## TWF1 – Uncharacterized protein, Gallus gallus

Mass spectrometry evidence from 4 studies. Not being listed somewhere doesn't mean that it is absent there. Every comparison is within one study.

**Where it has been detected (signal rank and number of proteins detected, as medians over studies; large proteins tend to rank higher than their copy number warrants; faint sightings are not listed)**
  liver [#120 of 5300 (1 study)]
  chondrogenic micromass culture [#810 of 5900 (1 study)]
  midbrain [#2000 of 5800 (1 study)]
  bursa of Fabricius (Gallus gallus with Reticuloendotheliosis virus) [#3800 of 5600 (1 study)]

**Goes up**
  chondrogenic micromass cultures from chicken embryonic limb bud chondroprogenitor cells; day 15 vs day 1 of chondrogenic culture: 2-fold (n=3)